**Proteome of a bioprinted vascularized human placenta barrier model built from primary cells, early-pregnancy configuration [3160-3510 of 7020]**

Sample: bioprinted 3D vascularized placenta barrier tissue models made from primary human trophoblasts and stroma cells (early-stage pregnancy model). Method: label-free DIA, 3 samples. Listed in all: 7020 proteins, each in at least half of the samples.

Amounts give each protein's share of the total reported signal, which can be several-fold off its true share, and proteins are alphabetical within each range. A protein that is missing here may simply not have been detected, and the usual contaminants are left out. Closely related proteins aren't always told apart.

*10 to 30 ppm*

| Gene | Protein name |
| --- | --- |
| AAAS | Aladin |
| ABR | Active breakpoint cluster region-related protein |
| ACBD5 | Acyl-CoA-binding domain-containing protein 5 |
| ADAM15 | Disintegrin and metalloproteinase domain-containing protein 15 |
| ADGRE5 | Adhesion G protein-coupled receptor E5 |
| AEBP1 | Adipocyte enhancer-binding protein 1 |
| ALAD | Delta-aminolevulinic acid dehydratase |
| ALG9 | Alpha-1,2-mannosyltransferase ALG9 |
| ALYREF | THO complex subunit 4 |
| ANAPC1 | Anaphase-promoting complex subunit 1 |
| ANKZF1 | tRNA endonuclease ANKZF1 |
| APOL2 | Apolipoprotein L2 |
| ARHGAP27 | Rho GTPase-activating protein 27 |
| ARHGAP5 | Rho GTPase-activating protein 5 |
| ARHGEF28 | Rho guanine nucleotide exchange factor 28 |
| ARHGEF6 | Rho guanine nucleotide exchange factor 6 |
| ARID1A | AT-rich interactive domain-containing protein 1A |
| ARL2BP | ADP-ribosylation factor-like protein 2-binding protein |
| ARMCX2 | Armadillo repeat-containing X-linked protein 2 |
| ARSB | Arylsulfatase B |
| ASCC1 | Activating signal cointegrator 1 complex subunit 1 |
| ATG9A | Autophagy-related protein 9A |
| ATL2 | Atlastin-2 |
| ATP5F1D | ATP synthase F(1) complex subunit delta, mitochondrial |
| BABAM1 | BRISC and BRCA1-A complex member 1 |
| BAG2 | BAG family molecular chaperone regulator 2 |
| BCL2L1 | Bcl-2-like protein 1 |
| BECN1 | Beclin-1 |
| BET1 | BET1 homolog |
| BLMH | Bleomycin hydrolase |
| BMS1 | Ribosome biogenesis protein BMS1 homolog |
| BOP1 | Ribosome biogenesis protein BOP1 |
| BRIX1 | Ribosome biogenesis protein BRX1 homolog |
| CANT1 | Soluble calcium-activated nucleotidase 1 |
| CAPN7 | Calpain-7 |
| CARS2 | Probable cysteine--tRNA ligase, mitochondrial |
| CASP1 | Caspase-1 |
| CBR3 | Carbonyl reductase [NADPH] 3 |
| CCNY | Cyclin-Y |
| CD274 | Programmed cell death 1 ligand 1 |
| CD40 | Tumor necrosis factor receptor superfamily member 5 |
| CD99 | CD99 antigen |
| CDKN1A | Cyclin-dependent kinase inhibitor 1 |
| CEBPZ | CCAAT/enhancer-binding protein zeta |
| CEP170 | Centrosomal protein of 170 kDa |
| CERCAM | Inactive glycosyltransferase 25 family member 3 |
| CGN | Cingulin |
| CHLSN | Protein cholesin |
| CHMP3 | Charged multivesicular body protein 3 |
| CLIP2 | CAP-Gly domain-containing linker protein 2 |
| CLNS1A | Methylosome subunit pICln |
| CNOT9 | CCR4-NOT transcription complex subunit 9 |
| CNRIP1 | CB1 cannabinoid receptor-interacting protein 1 |
| CNTN1 | Contactin-1 |
| COL11A1 | Collagen alpha-1(XI) chain |
| COL2A1 | Collagen alpha-1(II) chain |
| COMMD2 | COMM domain-containing protein 2 |
| COPS7B | COP9 signalosome complex subunit 7b |
| CPNE8 | Copine-8 |
| CPQ | Carboxypeptidase Q |
| CPSF2 | Cleavage and polyadenylation specificity factor subunit 2 |
| CPVL | Probable serine carboxypeptidase CPVL |
| CRLF3 | Cytokine receptor-like factor 3 |
| CRYBG1 | Beta/gamma crystallin domain-containing protein 1 |
| CWF19L1 | CWF19-like protein 1 |
| DAZAP1 | DAZ-associated protein 1 |
| DCTN5 | Dynactin subunit 5 |
| DDT | D-dopachrome decarboxylase |
| DDX47 | Probable ATP-dependent RNA helicase DDX47 |
| DENND10 | DENN domain-containing protein 10 |
| DFFA | DNA fragmentation factor subunit alpha |
| DHODH | Dihydroorotate dehydrogenase (quinone), mitochondrial |
| DHPS | Deoxyhypusine synthase |
| DMXL2 | DmX-like protein 2 |
| DNASE1L1 | Deoxyribonuclease-1-like 1 |
| DNPH1 | 5-hydroxymethyl-dUMP N-hydrolase |
| DPAGT1 | UDP-N-acetylglucosamine--dolichyl-phosphate N-acetylglucosaminephosphotransferase |
| DYNLRB1 | Dynein light chain roadblock-type 1 |
| DYNLT3 | Dynein light chain Tctex-type 3 |
| EBNA1BP2 | Probable rRNA-processing protein EBP2 |
| ECI1 | Enoyl-CoA delta isomerase 1, mitochondrial |
| EFNB1 | Ephrin-B1 |
| EFR3A | Protein EFR3 homolog A |
| EIF4B | Eukaryotic translation initiation factor 4B |
| EIF4E2 | Eukaryotic translation initiation factor 4E type 2 |
| EMC6 | ER membrane protein complex subunit 6 |
| EML1 | Echinoderm microtubule-associated protein-like 1 |
| EPCAM | Epithelial cell adhesion molecule |
| EPS8 | Epidermal growth factor receptor kinase substrate 8 |
| EXOC6 | Exocyst complex component 6 |
| EXOSC1 | Exosome complex component CSL4 |
| EXOSC4 | Exosome complex component RRP41 |
| F13A1 | Coagulation factor XIII A chain |
| FAM8A1 | Protein FAM8A1 |
| FAM91A1 | Protein FAM91A1 |
| FIS1 | Mitochondrial fission 1 protein |
| FXR2 | RNA-binding protein FXR2 |
| FYCO1 | FYVE and coiled-coil domain-containing protein 1 |
| GALNT4 | Polypeptide N-acetylgalactosaminyltransferase 4 |
| GLCE | D-glucuronyl C5-epimerase |
| GMFB | Glia maturation factor beta |
| GOLGA2 | Golgin subfamily A member 2 |
| GPR89B | Golgi pH regulator B |
| GRPEL1 | GrpE protein homolog 1, mitochondrial |
| GSTZ1 | Maleylacetoacetate isomerase |
| GTF2B | Transcription initiation factor IIB |
| GTF3C1 | General transcription factor 3C polypeptide 1 |
| GTF3C3 | General transcription factor 3C polypeptide 3 |
| H1-10 | Histone H1.10 |
| H2AC21 | Histone H2A type 2-B |
| HARS2 | Histidine--tRNA ligase, mitochondrial |
| HDHD5 | Haloacid dehalogenase-like hydrolase domain-containing 5 |
| HEATR5B | HEAT repeat-containing protein 5B |
| HEBP1 | Heme-binding protein 1 |
| HEBP2 | Heme-binding protein 2 |
| HIBADH | 3-hydroxyisobutyrate dehydrogenase, mitochondrial |
| HID1 | Protein HID1 |
| HLA-E | HLA class I histocompatibility antigen, alpha chain E |
| HNRNPDL | Heterogeneous nuclear ribonucleoprotein D-like |
| HNRNPH2 | Heterogeneous nuclear ribonucleoprotein H2 |
| HTATSF1 | 17S U2 SnRNP complex component HTATSF1 |
| IGF1R | Insulin-like growth factor 1 receptor |
| IGSF3 | Immunoglobulin superfamily member 3 |
| IL18 | Interleukin-18 |
| INPP5B | Type II inositol 1,4,5-trisphosphate 5-phosphatase |
| INTS4 | Integrator complex subunit 4 |
| IPO8 | Importin-8 |
| IRF2BP2 | Interferon regulatory factor 2-binding protein 2 |
| ITCH | E3 ubiquitin-protein ligase Itchy homolog |
| ITM2B | Integral membrane protein 2B |
| ITPKC | Inositol-trisphosphate 3-kinase C |
| IWS1 | Protein IWS1 homolog |
| KANK1 | KN motif and ankyrin repeat domain-containing protein 1 |
| KCTD9 | BTB/POZ domain-containing protein KCTD9 |
| KIF1B | Kinesin-like protein KIF1B |
| KIFAP3 | Kinesin-associated protein 3 |
| KNTC1 | Kinetochore-associated protein 1 |
| KRR1 | KRR1 small subunit processome component homolog |
| LAMA2 | Laminin subunit alpha-2 |
| LAMB3 | Laminin subunit beta-3 |
| LANCL1 | Glutathione S-transferase LANCL1 |
| LEMD3 | Inner nuclear membrane protein Man1 |
| LIMK2 | LIM domain kinase 2 |
| LIN7C | Protein lin-7 homolog C |
| LLGL2 | LLGL scribble cell polarity complex component 2 |
| LOX | Protein-lysine 6-oxidase |
| LPCAT3 | Lysophospholipid acyltransferase 5 |
| LRCH4 | Leucine-rich repeat and calponin homology domain-containing protein 4 |
| LRPAP1 | Alpha-2-macroglobulin receptor-associated protein |
| LRRC8C | Volume-regulated anion channel subunit LRRC8C |
| LRRFIP2 | Leucine-rich repeat flightless-interacting protein 2 |
| LSM6 | U6 snRNA-associated Sm-like protein LSm6 |
| LXN | Latexin |
| LY75 | Lymphocyte antigen 75 |
| MAD1L1 | Mitotic spindle assembly checkpoint protein MAD1 |
| MAK16 | Protein MAK16 homolog |
| MAN1A2 | Mannosyl-oligosaccharide 1,2-alpha-mannosidase IB |
| MAP2K3 | Dual specificity mitogen-activated protein kinase kinase 3 |
| MAP3K4 | Mitogen-activated protein kinase kinase kinase 4 |
| MAP3K7 | Mitogen-activated protein kinase kinase kinase 7 |
| MAPRE3 | Microtubule-associated protein RP/EB family member 3 |
| MARCHF5 | E3 ubiquitin-protein ligase MARCHF5 |
| MARK2 | Serine/threonine-protein kinase MARK2 |
| MED17 | Mediator of RNA polymerase II transcription subunit 17 |
| MIA2 | Melanoma inhibitory activity protein 2 |
| MICAL2 | [F-actin]-monooxygenase MICAL2 |
| MID1 | E3 ubiquitin-protein ligase Midline-1 |
| MIOS | GATOR2 complex protein MIOS |
| MMADHC | Cobalamin trafficking protein CblD |
| MMP12 | Macrophage metalloelastase |
| MOSPD2 | Motile sperm domain-containing protein 2 |
| MPC2 | Mitochondrial pyruvate carrier 2 |
| MRPL11 | Large ribosomal subunit protein uL11m |
| MRPL16 | Large ribosomal subunit protein uL16m |
| MRPL24 | Large ribosomal subunit protein uL24m |
| MRPL38 | Large ribosomal subunit protein mL38 |
| MRPL44 | Large ribosomal subunit protein mL44 |
| MRPS16 | Small ribosomal subunit protein bS16m |
| MRPS31 | Small ribosomal subunit protein mS31 |
| MTMR1 | Phosphatidylinositol-3-phosphate phosphatase MTMR1 |
| MTMR12 | Myotubularin-related protein 12 |
| MTMR14 | Phosphatidylinositol-3,5-bisphosphate 3-phosphatase MTMR14 |
| MYH11 | Myosin-11 |
| NAA30 | N-alpha-acetyltransferase 30 |
| NAA35 | N-alpha-acetyltransferase 35, NatC auxiliary subunit |
| NBEAL2 | Neurobeachin-like protein 2 |
| NCKIPSD | NCK-interacting protein with SH3 domain |
| NDUFA11 | NADH dehydrogenase [ubiquinone] 1 alpha subcomplex subunit 11 |
| NDUFA5 | NADH dehydrogenase [ubiquinone] 1 alpha subcomplex subunit 5 |
| NEDD1 | Protein NEDD1 |
| NELFE | Negative elongation factor E |
| NHERF1 | Na(+)/H(+) exchange regulatory cofactor NHE-RF1 |
| NISCH | Nischarin |
| NME3 | Nucleoside diphosphate kinase 3 |
| NOC3L | Nucleolar complex protein 3 homolog |
| NOL11 | Nucleolar protein 11 |
| NRAS | GTPase NRas |
| NRK | Nik-related protein kinase |
| NRP2 | Neuropilin-2 |
| NUP85 | Nuclear pore complex protein Nup85 |
| OSBPL5 | Oxysterol-binding protein-related protein 5 |
| PACS2 | Phosphofurin acidic cluster sorting protein 2 |
| PAF1 | RNA polymerase II-associated factor 1 homolog |
| PAFAH1B3 | Platelet-activating factor acetylhydrolase IB subunit alpha1 |
| PAK4 | Serine/threonine-protein kinase PAK 4 |
| PAXBP1 | PAX3- and PAX7-binding protein 1 |
| PBK | Lymphokine-activated killer T-cell-originated protein kinase |
| PC | Pyruvate carboxylase, mitochondrial |
| PCBP3 | Poly(rC)-binding protein 3 |
| PCDH1 | Protocadherin-1 |
| PCYOX1L | Prenylcysteine oxidase 1-like |
| PDAP1 | 28 kDa heat- and acid-stable phosphoprotein |
| PEF1 | Peflin |
| PELP1 | Proline-, glutamic acid- and leucine-rich protein 1 |
| PEX1 | Peroxisomal ATPase PEX1 |
| PGS1 | CDP-diacylglycerol--glycerol-3-phosphate 3-phosphatidyltransferase, mitochondrial |
| PHLDA2 | Pleckstrin homology-like domain family A member 2 |
| PIP4K2A | Phosphatidylinositol 5-phosphate 4-kinase type-2 alpha |
| PLA2G15 | Lysosomal phospholipase A and acyltransferase |
| PLCB1 | 1-phosphatidylinositol 4,5-bisphosphate phosphodiesterase beta-1 |
| PLEKHA1 | Pleckstrin homology domain-containing family A member 1 |
| PLEKHA5 | Pleckstrin homology domain-containing family A member 5 |
| PLEKHF2 | Pleckstrin homology domain-containing family F member 2 |
| PLEKHO2 | Pleckstrin homology domain-containing family O member 2 |
| PNPLA8 | Calcium-independent phospholipase A2-gamma |
| POLD1 | DNA polymerase delta catalytic subunit |
| POLDIP2 | Polymerase delta-interacting protein 2 |
| POLR1B | DNA-directed RNA polymerase I subunit RPA2 |
| POLR2C | DNA-directed RNA polymerase II subunit RPB3 |
| PPIL4 | Peptidyl-prolyl cis-trans isomerase-like 4 |
| PPIP5K2 | Inositol hexakisphosphate and diphosphoinositol-pentakisphosphate kinase 2 |
| PPP1R18 | Phostensin |
| PPP3CB | Serine/threonine-protein phosphatase 2B catalytic subunit beta isoform |
| PPP6C | Serine/threonine-protein phosphatase 6 catalytic subunit |
| PRKAB1 | 5'-AMP-activated protein kinase subunit beta-1 |
| PRKCA | Protein kinase C alpha type |
| PRKD1 | Serine/threonine-protein kinase D1 |
| PRMT3 | Protein arginine N-methyltransferase 3 |
| PRPF38B | Pre-mRNA-splicing factor 38B |
| PSEN1 | Presenilin-1 |
| PSG4 | Pregnancy-specific beta-1-glycoprotein 4 |
| PTBP3 | Polypyrimidine tract-binding protein 3 |
| PTGES2 | Prostaglandin E synthase 2 |
| PTMA | Prothymosin alpha |
| PTMS | Parathymosin |
| PTPRB | Receptor-type tyrosine-protein phosphatase beta |
| RABEP1 | Rab GTPase-binding effector protein 1 |
| RALBP1 | RalA-binding protein 1 |
| RAPGEF1 | Rap guanine nucleotide exchange factor 1 |
| RARS2 | Probable arginine--tRNA ligase, mitochondrial |
| RASSF3 | Ras association domain-containing protein 3 |
| RBM14 | RNA-binding protein 14 |
| RBM28 | RNA-binding protein 28 |
| RBM34 | RNA-binding protein 34 |
| RFC3 | Replication factor C subunit 3 |
| RFC4 | Replication factor C subunit 4 |
| RFK | Riboflavin kinase |
| RHOT1 | Mitochondrial Rho GTPase 1 |
| RIPK2 | Receptor-interacting serine/threonine-protein kinase 2 |
| RMND1 | Required for meiotic nuclear division protein 1 homolog |
| RNF20 | E3 ubiquitin-protein ligase BRE1A |
| RNGTT | mRNA-capping enzyme |
| RPLP1 | Large ribosomal subunit protein P1 |
| RPTOR | Regulatory-associated protein of mTOR |
| RRP9 | U3 small nucleolar RNA-interacting protein 2 |
| RTN2 | Reticulon-2 |
| SARNP | SAP domain-containing ribonucleoprotein |
| SARS2 | Serine--tRNA ligase, mitochondrial |
| SASH1 | SAM and SH3 domain-containing protein 1 |
| SCRN3 | Secernin-3 |
| SEH1L | Nucleoporin SEH1 |
| SF3A2 | Splicing factor 3A subunit 2 |
| SGPP1 | Sphingosine-1-phosphate phosphatase 1 |
| SGTA | Small glutamine-rich tetratricopeptide repeat-containing protein alpha |
| SH2D3C | SH2 domain-containing protein 3C |
| SH3BGRL2 | SH3 domain-binding glutamic acid-rich-like protein 2 |
| SHANK3 | SH3 and multiple ankyrin repeat domains protein 3 |
| SHC1 | SHC-transforming protein 1 |
| SIGLEC6 | Sialic acid-binding Ig-like lectin 6 |
| SIPA1 | Signal-induced proliferation-associated protein 1 |
| SKP1 | S-phase kinase-associated protein 1 |
| SLC12A2 | Solute carrier family 12 member 2 |
| SLC35C1 | GDP-fucose transporter 1 |
| SLC35F6 | Solute carrier family 35 member F6 |
| SLC39A14 | Metal cation symporter ZIP14 |
| SLTM | SAFB-like transcription modulator |
| SMARCA2 | SWI/SNF-related matrix-associated actin-dependent regulator of chromatin subfamily A member 2 |
| SMPD4 | Sphingomyelin phosphodiesterase 4 |
| SNCA | Alpha-synuclein |
| SNRK | SNF-related serine/threonine-protein kinase |
| SNX27 | Sorting nexin-27 |
| SNX33 | Sorting nexin-33 |
| SOAT1 | Sterol O-acyltransferase 1 |
| SPAST | Spastin |
| SRP9 | Signal recognition particle 9 kDa protein |
| SRPK1 | SRSF protein kinase 1 |
| STEAP3 | Metalloreductase STEAP3 |
| STK4 | Serine/threonine-protein kinase 4 |
| STRBP | Spermatid perinuclear RNA-binding protein |
| STRN4 | Striatin-4 |
| STUB1 | E3 ubiquitin-protein ligase CHIP |
| STX16 | Syntaxin-16 |
| STX17 | Syntaxin-17 |
| STXBP5 | Syntaxin-binding protein 5 |
| SUPV3L1 | ATP-dependent RNA helicase SUPV3L1, mitochondrial |
| SVIL | Supervillin |
| SYTL4 | Synaptotagmin-like protein 4 |
| TACO1 | Translational activator of cytochrome c oxidase 1 |
| TBL3 | Transducin beta-like protein 3 |
| TFAM | Transcription factor A, mitochondrial |
| TFIP11 | Tuftelin-interacting protein 11 |
| TGFBR2 | TGF-beta receptor type-2 |
| THUMPD3 | tRNA (guanine(6)-N(2))-methyltransferase THUMP3 |
| TIAL1 | Nucleolysin TIAR |
| TIMM8A | Mitochondrial import inner membrane translocase subunit Tim8 A |
| TINAGL1 | Tubulointerstitial nephritis antigen-like |
| TJP3 | Tight junction protein ZO-3 |
| TMCO3 | Transmembrane and coiled-coil domain-containing protein 3 |
| TMEM65 | Transmembrane protein 65 |
| TNFRSF10B | Tumor necrosis factor receptor superfamily member 10B |
| TOR2A | Torsin-2A |
| TP53I11 | Tumor protein p53-inducible protein 11 |
| TRMT1 | tRNA (guanine(26)-N(2))-dimethyltransferase |
| TSC2 | Tuberin |
| TSC22D2 | TSC22 domain family protein 2 |
| TSN | Translin |
| TXNDC9 | Thioredoxin domain-containing protein 9 |
| UBA7 | Ubiquitin-like modifier-activating enzyme 7 |
| UBAP2L | Ubiquitin-associated protein 2-like |
| UBE2D3 | Ubiquitin-conjugating enzyme E2 D3 |
| UBE2V1 | Ubiquitin-conjugating enzyme E2 variant 1 |
| USE1 | Vesicle transport protein USE1 |
| USP11 | Ubiquitin carboxyl-terminal hydrolase 11 |
| UTP4 | U3 small nucleolar RNA-associated protein 4 homolog |
| VAV2 | Guanine nucleotide exchange factor VAV2 |
| VBP1 | Prefoldin subunit 3 |
| VCAM1 | Vascular cell adhesion protein 1 |
| VPS39 | Vam6/Vps39-like protein |
| VPS8 | Vacuolar protein sorting-associated protein 8 homolog |
| WDHD1 | WD repeat and HMG-box DNA-binding protein 1 |
| WDR48 | WD repeat-containing protein 48 |
| WDR55 | WD repeat-containing protein 55 |
| WDR6 | tRNA (34-2'-O)-methyltransferase regulator WDR6 |
| YIPF3 | Protein YIPF3 |
| YLPM1 | YLP motif-containing protein 1 |
| YME1L1 | ATP-dependent zinc metalloprotease YME1L1 |
| YOD1 | Ubiquitin thioesterase OTU1 |
| ZC3HC1 | Zinc finger C3HC-type protein 1 |
| ZDHHC5 | Palmitoyltransferase ZDHHC5 |
| ZNF326 | DBIRD complex subunit ZNF326 |
| ZPR1 | Zinc finger protein ZPR1 |